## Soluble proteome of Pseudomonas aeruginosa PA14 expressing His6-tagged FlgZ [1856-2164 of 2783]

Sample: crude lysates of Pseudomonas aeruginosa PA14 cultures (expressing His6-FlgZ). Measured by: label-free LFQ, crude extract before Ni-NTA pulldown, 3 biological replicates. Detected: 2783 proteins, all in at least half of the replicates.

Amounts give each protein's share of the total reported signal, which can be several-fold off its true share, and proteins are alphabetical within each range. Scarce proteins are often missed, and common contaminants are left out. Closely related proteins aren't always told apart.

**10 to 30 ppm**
arnB (UDP-4-amino-4-deoxy-L-arabinose--oxoglutarate aminotransferase)
atpE (ATP synthase subunit c)
cmoB (tRNA U34 carboxymethyltransferase)
dppA2 (Di/tripeptide-binding protein 2)
hscB (Co-chaperone protein HscB homolog)
kptA (Probable RNA 2'-phosphotransferase)
lap (Aminopeptidase)
lnt (Apolipoprotein N-acyltransferase)
lolB (Outer-membrane lipoprotein LolB)
metN2 (Methionine import ATP-binding protein MetN 2)
mltF (Membrane-bound lytic murein transglycosylase F)
nqrB (Na(+)-translocating NADH-quinone reductase subunit B)
PA14_00060 (Putative acyltransferase)
PA14_00120 (Putative 2-OH-lauroyltransferase)
PA14_00310 (peptidylprolyl isomerase)
PA14_00710
PA14_01490 (Putative hemolysin)
PA14_01500 (Putative transcriptional regulator)
PA14_01640 (Putative transcriptional regulator, LysR family)
PA14_02050 (Putative gamma-glutamyltranspeptidase)
PA14_02190
PA14_02260
PA14_02290 (Putative transcriptional regulator, LysR family)
PA14_03265 (DUF4194 domain-containing protein)
PA14_03480 (Putative transcriptional regulator, GntR family)
PA14_03580 (Putative putative transcriptional regulator)
PA14_03780 (Putative transcriptional regulator)
PA14_04030 (Putative lysophospholipase)
PA14_04510 (G domain-containing protein)
PA14_05280 (Putative pre-16S rRNA nuclease)
PA14_05290 (UPF0301 protein PA14_05290)
PA14_05400 (protein-glutamate methylesterase)
PA14_05850 (HTH-type transcriptional regulator TrpI)
PA14_06700
PA14_06840
PA14_06880 (Putative transcriptional regulator, LysR family)
PA14_06950 (Putative transcriptional regulator, LuxR family)
PA14_06970 (Putative transcriptional regulator, Cro/CI family)
PA14_07060 (Calcineurin-like phosphoesterase domain-containing protein)
PA14_07930
PA14_09570 (Putative LysR-family transcriptional regulator)
PA14_09790 (Putative transcriptional regulator)
PA14_09910
PA14_10090 (Possible LysR family transcription regulator)
PA14_10130 (Putative short-chain dehydrogenase)
PA14_10770 (Sensory/regulatory protein RpfC)
PA14_11460
PA14_11770
PA14_12200
PA14_12770 (TIGR03862 family flavoprotein)
PA14_12890 (Possible phosphatase/hydrolase)
PA14_12900 (Histone-like protein HU form N)
PA14_13030
PA14_13260
PA14_13740
PA14_14060 (Putative long-chain-fatty-acid-CoA ligase)
PA14_14450 (DNA polymerase III subunit chi)
PA14_15200 (Putative TRAP-type C4-dicarboxylate transport)
PA14_16190 (AAA family ATPase)
PA14_16390 (Putative glucose-methanol-choline oxidoreductase)
PA14_16730 (DUF72 domain-containing protein)
PA14_16870 (Putative ABC transporter ATP-binding protein)
PA14_17280
PA14_17720 (Putative transcriptional regulator, LuxR family)
PA14_18210 (Putative deoxyribonuclease, TatD family)
PA14_18640 (Putative oxidoreductase, molybdopterin-binding)
PA14_18670
PA14_18920
PA14_19130
PA14_19310 (Putative transmembrane protein)
PA14_19610 (SMc04008-like domain-containing protein)
PA14_21250
PA14_21700 (histidine kinase)
PA14_22080 (Possible resolvase)
PA14_22820
PA14_23810 (Putative aspartate-semialdehyde dehydrogenase)
PA14_23890 (Putative DedD protein)
PA14_24010
PA14_24180 (Chromosome partitioning protein ParA)
PA14_24210 (DUF1853 family protein)
PA14_25030 (Uncharacterized protein)
PA14_25910 (Putative lipase)
PA14_25920
PA14_26090 (Putative hydrolase)
PA14_26590 (Putative transcriptional regulator, GntR family)
PA14_26650 (Putative short-chain dehydrogenase)
PA14_27280 (Putative transcriptional regulator, LysR family)
PA14_27440
PA14_27720 (Uncharacterized protein)
PA14_27980
PA14_29640
PA14_29690 (Patatin-like phospholipase family protein)
PA14_29850
PA14_30080 (DUF7931 domain-containing protein)
PA14_30410
PA14_30820 (Putative methyl-accepting chemotaxis transducer)
PA14_31580 (Putative acyl-CoA dehydrogenase)
PA14_31810
PA14_31870 (Putative RND efflux membrane fusion protein)
PA14_31960
PA14_32360 (Putative lysR-family transcriptional regulator)
PA14_32700 (Probable transcriptional regulator)
PA14_32940 (HTH-type transcriptional regulatory protein TyrR)
PA14_33280
PA14_33480
PA14_33610 (Probable non-ribosomal peptide synthetase)
PA14_34450 (Putative transcriptional regulator, AraC family)
PA14_35210 (Putative transcriptional regulator, TetR family)
PA14_35290
PA14_35300 (Gluconate 2-dehydrogenase subunit 3 family protein)
PA14_35320
PA14_35470 (XRE family transcriptional regulator)
PA14_35850 (Uncharacterized protein)
PA14_35880 (Probable aldehyde dehydrogenase)
PA14_36250 (DUF1911 domain-containing protein)
PA14_36530 (DUF2383 domain-containing protein)
PA14_36570
PA14_37690 (Putative sensory box protein)
PA14_37910 (Putative transcriptional regulator, LysR family)
PA14_38040 (Putative transcriptional regulator, AraC family)
PA14_39130
PA14_39410 (Putative acetyltransferase)
PA14_39530 (Putative hydroxylase molybdopterin-containing subunit)
PA14_39660 (Methyltransferase domain-containing protein)
PA14_39790 (Uncharacterized protein)
PA14_40030 (Putative enzyme)
PA14_40110 (Secreted protein)
PA14_40240 (Putative ATP-binding/permease fusion ABC transporter)
PA14_40490
PA14_40550 (Putative transcriptional regulator, LysR family)
PA14_41140 (Inner membrane ABC transporter permease protein YejB)
PA14_41160 (ABC-type dipeptide transporter)
PA14_41210
PA14_41630
PA14_42090 (Putative acyl-CoA thiolase)
PA14_42140 (Putative transglutaminase-like domain protein)
PA14_42850
PA14_43030 (Type VI secretion system contractile sheath large subunit)
PA14_43430 (Putative transcriptional regulator, IclR family)
PA14_43610 (Putative AMP-binding protein)
PA14_43740 (Putative 5-oxo-L-prolinase)
PA14_43790 (Putative aldehyde dehydrogenase)
PA14_44130 (Putative exonuclease)
PA14_44440
PA14_45020
PA14_45100
PA14_45210 (Putative D-aminopeptidase)
PA14_46170
PA14_46360 (Putative two-component response regulator)
PA14_46460 (Uncharacterized protein)
PA14_46490
PA14_47270 (Putative LysR family transcriptional regulator)
PA14_48115
PA14_48190 (Putative transcriptional regulator)
PA14_48570 (2-isopropylmalate synthase)
PA14_48710 (DUF1857 family protein)
PA14_49300 (Probable lipoxygenase)
PA14_49660 (SCP domain-containing protein)
PA14_49690 (Probable oxidoreductase)
PA14_49930 (S1 motif domain-containing protein)
PA14_50100
PA14_50110
PA14_50140
PA14_50760 (Putative glycerate kinase)
PA14_50790
PA14_51600 (Uncharacterized protein)
PA14_51910 (Lipoprotein)
PA14_52350 (Phosphatidylglycerol lysyltransferase)
PA14_53020
PA14_53390 (DegV domain-containing protein)
PA14_53660 (DUF3396 domain-containing protein)
PA14_53750 (Aminotransferase class V domain-containing protein)
PA14_55240 (HTH araC/xylS-type domain-containing protein)
PA14_55580
PA14_55640
PA14_55750 (Putative chemotaxis transducer)
PA14_56030 (Putative glycosyl transferase)
PA14_56260 (Putative ferredoxin reductase)
PA14_56700 (Chromosome segregation ATPase)
PA14_56790 (cyclic-guanylate-specific phosphodiesterase)
PA14_57760
PA14_57830 (STAS domain-containing protein)
PA14_58090 (YhdP central domain-containing protein)
PA14_58380 (Putative transcriptional regulator)
PA14_58410 (Putative outer membrane porin)
PA14_58550
PA14_58650 (Putative methyl-accepting chemotaxis protein)
PA14_60290
PA14_60490 (Putative cytochrome c)
PA14_60650 (3'-phosphate/5'-hydroxy nucleic acid ligase)
PA14_61040
PA14_61080
PA14_61130 (Putative cytochrome c)
PA14_61530
PA14_61620 (Putative transcriptional regulator, MerR family)
PA14_61870 (Dipeptidase)
PA14_62300
PA14_62410 (PhzF family phenazine biosynthesis protein)
PA14_63200 (non-specific serine/threonine protein kinase)
PA14_63210 (Putative two-component response regulator)
PA14_63850
PA14_64010 (Putative isopentenyldiphosphate isomerase)
PA14_64510
PA14_64520 (ferroxidase)
PA14_64780 (Putative LysR-type transcriptional regulator)
PA14_64950
PA14_65000
PA14_65010 (Cytokinin riboside 5'-monophosphate phosphoribohydrolase)
PA14_65430
PA14_65450
PA14_65760 (NAD(P)H quinone oxidoreductase)
PA14_65770
PA14_65880
PA14_65940 (Putative NADH:flavin oxidoreductase)
PA14_65950 (Putative transcriptional regulator)
PA14_66690 (Putative protease)
PA14_66760 (Putative cell division protein)
PA14_67010 (Putative methyl-accepting chemotaxis transducer)
PA14_67850 (Putative ABC-type amino acid transport protein, periplasmic component)
PA14_68300
PA14_68420 (Putative transcriptional regulator, LysR family)
PA14_68510 (3-methylmercaptopropionyl-CoA dehydrogenase)
PA14_68710
PA14_69040 (5-formyltetrahydrofolate cyclo-ligase)
PA14_69560
PA14_69590 (Putative ABC-type amino acid transporter)
PA14_69750 (Putative transcriptional regulator)
PA14_71890
PA14_72850 (Putative glutamine synthetase)
PA14_73190
phnX (Phosphonoacetaldehyde hydrolase)
recF (DNA replication and repair protein RecF)
rimP (Ribosome maturation factor RimP)
rplO (Large ribosomal subunit protein uL15)
rplQ (Large ribosomal subunit protein bL17)
rpsG (Small ribosomal subunit protein uS7)
rpsH (Small ribosomal subunit protein uS8)
rpsN (Small ribosomal subunit protein uS14)
tsaD (tRNA N6-adenosine threonylcarbamoyltransferase)
xseA (Exodeoxyribonuclease 7 large subunit)

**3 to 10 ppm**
groES (Co-chaperonin GroES)
PA14_02590
PA14_03650
PA14_03720 (cyclic-guanylate-specific phosphodiesterase)
PA14_05110 (Dynamin N-terminal domain-containing protein)
PA14_06830
PA14_07110 (Putative transcriptional regulator, ArsR family)
PA14_07590
PA14_07850 (Putative binding protein component of ABC transporter)
PA14_08620
PA14_09260
PA14_10320 (Putative transcriptional regulator)
PA14_10820 (Putative HDIG domain protein)
PA14_11350 (Methyltransferase)
PA14_11480 (ABC transporter substrate-binding protein)
PA14_12680 (Possible short-chain dehydrogenase)
PA14_13290
PA14_13620
PA14_16140 (DUF2170 family protein)
PA14_16600 (Putative hydrolase, alpha/beta family)
PA14_17470
PA14_17730 (Putative carbon-nitrogen hydrolase family protein)
PA14_17930
PA14_18110
PA14_19030 (DUF4349 domain-containing protein)
PA14_20600 (DUF3313 domain-containing protein)
PA14_24760
PA14_24920 (Putative transcriptional regulator)
PA14_25430
PA14_26140 (Putative transcriptional regulator)
PA14_26485 (Probable oxidoreductase)
PA14_26530
PA14_27140 (Putative ABC transporter, permease protein)
PA14_28420 (Putative transcriptional regulator, LysR family)
PA14_29860
PA14_36540 (Putative hydrolase)
PA14_36680 (Uncharacterized protein YbhP)
PA14_45010
PA14_45510 (Putative CheW domain protein)
PA14_45930 (EAL domain-containing protein)
PA14_47660
PA14_48060
PA14_48560 (Phytanoyl-CoA dioxygenase family protein)
PA14_50340
PA14_51340
PA14_51680
PA14_53730 (Probable transcriptional regulator)
PA14_53790 (Probable haloacid dehalogenase)
PA14_54050 (Uncharacterized protein)
PA14_54710 (Putative transcriptional regulator)
PA14_56250 (Putative enoyl-CoA hydratase/isomerase)
PA14_58270 (DUF2138 domain-containing protein)
PA14_59550 (Uncharacterized protein)
PA14_60200 (Purine nucleoside phosphorylase)
PA14_61190 (Putative hemolysin activation/secretion protein)
PA14_63120
PA14_66080
PA14_67990
PA14_69870
PA14_70680
PA14_71240 (Putative dipeptidase)
PA14_72750 (Putative hydrolase)
PA14_72760 (Putative beta-lactamase)
PA14_72890 (Putative transcriptional regulator)
phnC2 (Phosphonates import ATP-binding protein PhnC 2)
pyrR (Bifunctional protein PyrR)
rpsF (Small ribosomal subunit protein bS6)
sstT (Serine/threonine transporter SstT)
znuC (Zinc import ATP-binding protein ZnuC)